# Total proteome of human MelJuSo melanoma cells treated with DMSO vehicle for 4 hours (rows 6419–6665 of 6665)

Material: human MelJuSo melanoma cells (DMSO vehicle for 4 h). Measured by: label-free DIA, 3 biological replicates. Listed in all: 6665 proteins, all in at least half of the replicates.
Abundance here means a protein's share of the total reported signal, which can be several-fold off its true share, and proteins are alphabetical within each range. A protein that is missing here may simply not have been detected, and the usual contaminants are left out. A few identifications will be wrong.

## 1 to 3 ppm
symbol,protein name
ACAD10,Acyl-CoA dehydrogenase family member 10
ADGRA3,Adhesion G protein-coupled receptor A3
AKIRIN2,Akirin-2
ALG3,"Dol-P-Man:Man(5)GlcNAc(2)-PP-Dol alpha-1,3-mannosyltransferase"
ALKBH1,Nucleic acid dioxygenase ALKBH1
AMBRA1,Activating molecule in BECN1-regulated autophagy protein 1
ANTKMT,Adenine nucleotide translocase lysine N-methyltransferase
ARHGAP10,Rho GTPase-activating protein 10
ARHGAP27,Rho GTPase-activating protein 27
ARHGEF40,Rho guanine nucleotide exchange factor 40
ARL5B,ADP-ribosylation factor-like protein 5B
ATF2,Cyclic AMP-dependent transcription factor ATF-2
ATF6,Cyclic AMP-dependent transcription factor ATF-6 alpha
ATF6B,Cyclic AMP-dependent transcription factor ATF-6 beta
ATG14,Beclin 1-associated autophagy-related key regulator
AUH,"Methylglutaconyl-CoA hydratase, mitochondrial"
BICRA,BRD4-interacting chromatin-remodeling complex-associated protein
BRCA2,Breast cancer type 2 susceptibility protein
C10orf90,(E2-independent) E3 ubiquitin-conjugating enzyme FATS
C6orf89,Bombesin receptor-activated protein C6orf89
C9orf40,Uncharacterized protein C9orf40
C9orf85,Uncharacterized protein C9orf85
CBX6,Chromobox protein homolog 6
CCDC77,Coiled-coil domain-containing protein 77
CEP112,Centrosomal protein of 112 kDa
CEP57,Centrosomal protein of 57 kDa
CERCAM,Inactive glycosyltransferase 25 family member 3
CFB,Complement factor B
CHL1,Neural cell adhesion molecule L1-like protein
COL2A1,Collagen alpha-1(II) chain
CPNE2,Copine-2
CSPP1,Centrosome and spindle pole-associated protein 1
CYTH2,Cytohesin-2
DENND5A,DENN domain-containing protein 5A
DENND5B,DENN domain-containing protein 5B
DLX1,Homeobox protein DLX-1
DNAJB5,DnaJ homolog subfamily B member 5
DNAJC14,DnaJ homolog subfamily C member 14
E2F7,Transcription factor E2F7
EPHA3,Ephrin type-A receptor 3
ERG28,Ergosterol biosynthetic protein 28 homolog
ETFDH,"Electron transfer flavoprotein-ubiquinone oxidoreductase, mitochondrial"
ETV4,ETS translocation variant 4
FAM107B,Protein FAM107B
FAM20A,Pseudokinase FAM20A
FANCE,Fanconi anemia group E protein
FASTKD1,"FAST kinase domain-containing protein 1, mitochondrial"
FBLIM1,Filamin-binding LIM protein 1
FRRS1,Ferric-chelate reductase 1
HASPIN,Serine/threonine-protein kinase haspin
HBEGF,Proheparin-binding EGF-like growth factor
HDDC3,"Guanosine-3',5'-bis(diphosphate) 3'-pyrophosphohydrolase MESH1"
HERPUD1,Homocysteine-responsive endoplasmic reticulum-resident ubiquitin-like domain member 1 protein
HMGN3,High mobility group nucleosome-binding domain-containing protein 3
HOXA5,Homeobox protein Hox-A5
IDS,Iduronate 2-sulfatase
IFITM3,Interferon-induced transmembrane protein 3
IFT122,Intraflagellar transport protein 122 homolog
IFT172,Intraflagellar transport protein 172 homolog
IFT46,Intraflagellar transport protein 46 homolog
ISG15,Ubiquitin-like protein ISG15
ITPRIP,"Inositol 1,4,5-trisphosphate receptor-interacting protein"
JAG1,Protein jagged-1
KANSL1,KAT8 regulatory NSL complex subunit 1
KAT2A,Histone acetyltransferase KAT2A
KAT5,Histone acetyltransferase KAT5
KITLG,Kit ligand
KLHL21,Kelch-like protein 21
KMT2B,Histone-lysine N-methyltransferase 2B
KRIT1,Krev interaction trapped protein 1
LATS2,Serine/threonine-protein kinase LATS2
LPIN2,Phosphatidate phosphatase LPIN2
MAPKAP1,Target of rapamycin complex 2 subunit MAPKAP1
MAPKBP1,Mitogen-activated protein kinase-binding protein 1
MARCHF7,E3 ubiquitin-protein ligase MARCHF7
MARVELD1,MARVEL domain-containing protein 1
MAST2,Microtubule-associated serine/threonine-protein kinase 2
MCUB,"Calcium uniporter regulatory subunit MCUb, mitochondrial"
MCUR1,Mitochondrial calcium uniporter regulator 1
MLYCD,"Malonyl-CoA decarboxylase, mitochondrial"
NCOA2,Nuclear receptor coactivator 2
NFATC3,"Nuclear factor of activated T-cells, cytoplasmic 3"
NID1,Nidogen-1
NPEPL1,Probable aminopeptidase NPEPL1
NR4A1,Nuclear receptor subfamily 4immunitygroup A member 1
P2RX4,P2X purinoceptor 4
PABPC5,Polyadenylate-binding protein 5
PAFAH2,"Platelet-activating factor acetylhydrolase 2, cytoplasmic"
PAN2,PAN2-PAN3 deadenylation complex catalytic subunit PAN2
PARP16,Protein mono-ADP-ribosyltransferase PARP16
PBX3,Pre-B-cell leukemia transcription factor 3
PCDHB2,Protocadherin beta-2
PCMTD2,Protein-L-isoaspartate O-methyltransferase domain-containing protein 2
PDE4DIP,Myomegalin
PDP2,"[Pyruvate dehydrogenase [acetyl-transferring]]-phosphatase 2, mitochondrial"
PHYH,"Phytanoyl-CoA dioxygenase, peroxisomal"
PIGQ,Phosphatidylinositol N-acetylglucosaminyltransferase subunit Q
PLPP3,Phospholipid phosphatase 3
POLK,DNA polymerase kappa
POLR3H,DNA-directed RNA polymerase III subunit RPC8
PPIP5K1,Inositol hexakisphosphate and diphosphoinositol-pentakisphosphate kinase 1
PPM1H,Protein phosphatase 1H
PRDM2,PR domain zinc finger protein 2
PSMB10,Proteasome subunit beta type-10
PSRC1,Proline/serine-rich coiled-coil protein 1
PTOV1,Prostate tumor-overexpressed gene 1 protein
PYROXD1,Pyridine nucleotide-disulfide oxidoreductase domain-containing protein 1
RAD51B,DNA repair protein RAD51 homolog 2
RBFA,"Putative ribosome-binding factor A, mitochondrial"
REXO1,RNA exonuclease 1 homolog
RHOQ,Rho-related GTP-binding protein RhoQ
RNF10,E3 ubiquitin-protein ligase RNF10
RNF115,E3 ubiquitin-protein ligase RNF115
RNF168,E3 ubiquitin-protein ligase RNF168
RNF187,E3 ubiquitin-protein ligase RNF187
RSPRY1,RING finger and SPRY domain-containing protein 1
S1PR2,Sphingosine 1-phosphate receptor 2
SCD5,Stearoyl-CoA desaturase 5
SCNM1,Sodium channel modifier 1
SCYL3,Protein-associating with the carboxyl-terminal domain of ezrin
SEMA3B,Semaphorin-3B
SEMA4B,Semaphorin-4B
SEZ6L2,Seizure 6-like protein 2
SHISA2,Protein shisa-2 homolog
SIAH1,E3 ubiquitin-protein ligase SIAH1
SIVA1,Apoptosis regulatory protein Siva
SLC25A44,Solute carrier family 25 member 44
SLC36A4,Neutral amino acid uniporter 4
SMIM13,Small integral membrane protein 13
SNRNP25,U11/U12 small nuclear ribonucleoprotein 25 kDa protein
SNX13,Sorting nexin-13
SNX19,Sorting nexin-19
SOWAHC,Ankyrin repeat domain-containing protein SOWAHC
STK11,Serine/threonine-protein kinase STK11
STK32B,Serine/threonine-protein kinase 32B
SYNGR1,Synaptogyrin-1
SYNJ2,Synaptojanin-2
TARBP1,tRNA (guanosine(18)-2'-O)-methyltransferase TARBP1
TBC1D20,TBC1 domain family member 20
TGDS,"dTDP-D-glucose 4,6-dehydratase"
TK2,"Thymidine kinase 2, mitochondrial"
TMEM14C,Transmembrane protein 14C
TMEM160,Transmembrane protein 160
TMEM39A,Transmembrane protein 39A
TMEM41B,Transmembrane protein 41B
TMLHE,"Trimethyllysine dioxygenase, mitochondrial"
TNFSF9,Tumor necrosis factor ligand superfamily member 9
TNKS,Poly [ADP-ribose] polymerase tankyrase-1
TRDMT1,tRNA (cytosine(38)-C(5))-methyltransferase
TRIM38,E3 ubiquitin-protein ligase TRIM38
TRMT13,tRNA:m(4)X modification enzyme TRM13 homolog
TSPY2/TSPY3/TSPY4/…,Testis-specific Y-encoded protein 2
TUSC1,Tumor suppressor candidate gene 1 protein
USP46,Ubiquitin carboxyl-terminal hydrolase 46
UVSSA,UV-stimulated scaffold protein A
VCAN,Versican core protein
VLDLR,Very low-density lipoprotein receptor
WDR5B,WD repeat-containing protein 5B
ZFYVE26,Zinc finger FYVE domain-containing protein 26
ZKSCAN1,Zinc finger protein with KRAB and SCAN domains 1
ZNF22,Zinc finger protein 22
ZNF770,Zinc finger protein 770
ZRSR2,U2 small nuclear ribonucleoprotein auxiliary factor 35 kDa subunit-related protein 2

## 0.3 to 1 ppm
gene,protein name
ACAD11,Acyl-CoA dehydrogenase family member 11
ADCY6,Adenylate cyclase type 6
ALKBH7,"Alpha-ketoglutarate-dependent dioxygenase alkB homolog 7, mitochondrial"
ANKRD2,Ankyrin repeat domain-containing protein 2
ASNSD1,Asparagine synthetase domain-containing protein 1
C18orf32,UPF0729 protein C18orf32
CASP4,Caspase-4
CBR4,3-oxoacyl-[acyl-carrier-protein] reductase
CCM2,Cerebral cavernous malformations 2 protein
CDC6,Cell division control protein 6 homolog
CDCA7,Cell division cycle-associated protein 7
CDH19,Cadherin-19
CNEP1R1,Nuclear envelope phosphatase-regulatory subunit 1
DAPK1,Death-associated protein kinase 1
DCAF5,DDB1- and CUL4-associated factor 5
EIF2AK1,Eukaryotic translation initiation factor 2-alpha kinase 1
EIF2AK3,Eukaryotic translation initiation factor 2-alpha kinase 3
ETFRF1,Electron transfer flavoprotein regulatory factor 1
FANCL,E3 ubiquitin-protein ligase FANCL
FBXO38,F-box only protein 38
FBXW8,F-box/WD repeat-containing protein 8
FOXJ2,Forkhead box protein J2
FSTL1,Follistatin-related protein 1
GDPGP1,GDP-D-glucose phosphorylase 1
GLI3,Transcriptional activator GLI3
HECTD4,Probable E3 ubiquitin-protein ligase HECTD4
HIVEP2,Transcription factor HIVEP2
HOMER1,Homer protein homolog 1
ID1,DNA-binding protein inhibitor ID-1
IFIT1,Antiviral innate immune response effector IFIT1
ITGB1BP1,Integrin beta-1-binding protein 1
KANSL2,KAT8 regulatory NSL complex subunit 2
LEPROT,Leptin receptor gene-related protein
LIMK1,LIM domain kinase 1
MAP2,Microtubule-associated protein 2
MBD6,Methyl-CpG-binding domain protein 6
MBTD1,MBT domain-containing protein 1
MDFIC,MyoD family inhibitor domain-containing protein
MIER3,Mesoderm induction early response protein 3
MLLT10,Protein AF-10
MYORG,Myogenesis-regulating glycosidase
NFATC1/NFATC3/NFATC2,"Nuclear factor of activated T-cells, cytoplasmic 1"
NR2C1,Nuclear receptor subfamily 2 group C member 1
NRGN,Neurogranin
OGFRL1,Opioid growth factor receptor-like protein 1
PCDH17,Protocadherin-17
RADX,RPA-related protein RADX
RGPD1/RGPD2,RANBP2-like and GRIP domain-containing protein 1
RIGI,Antiviral innate immune response receptor RIG-I
RIN3,Ras and Rab interactor 3
RLF,Zinc finger protein Rlf
RNF11,RING finger protein 11
RPAP2,Putative RNA polymerase II subunit B1 CTD phosphatase RPAP2
SERPINB7,Serpin B7
SLC22A5,Organic cation/carnitine transporter 2
SLC26A11,Sodium-independent sulfate anion transporter
SNAPC5,snRNA-activating protein complex subunit 5
SPTB,"Spectrin beta chain, erythrocytic"
TMEM120A,Transmembrane protein 120A
TMEM65,Transmembrane protein 65
TMEM67,Meckelin
TNRC6C,Trinucleotide repeat-containing gene 6C protein
TRAM2,Translocating chain-associated membrane protein 2
TRIM58,E3 ubiquitin-protein ligase TRIM58
TRMT10A,tRNA methyltransferase 10 homolog A
TRPM7,Transient receptor potential cation channel subfamily M member 7
TRPS1,Zinc finger transcription factor Trps1
TTC7B,Tetratricopeptide repeat protein 7B
TUBD1,Tubulin delta chain
TUT7,Terminal uridylyltransferase 7
UBTD2,Ubiquitin domain-containing protein 2
USP28,Ubiquitin carboxyl-terminal hydrolase 28
VOPP1,WW domain binding protein VOPP1
ZBTB9,Zinc finger and BTB domain-containing protein 9
ZFYVE9,Zinc finger FYVE domain-containing protein 9
ZNF146,Zinc finger protein OZF
ZNF362,Zinc finger protein 362
ZNF608,Zinc finger protein 608
ZNF639,Zinc finger protein 639

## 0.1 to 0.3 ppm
gene,protein
LRP5,Low-density lipoprotein receptor-related protein 5
RECK,Reversion-inducing cysteine-rich protein with Kazal motifs
TTPAL,Alpha-tocopherol transfer protein-like
ZDHHC14,Palmitoyltransferase ZDHHC14
ZNF816/ZNF765/ZNF808/…,Zinc finger protein 816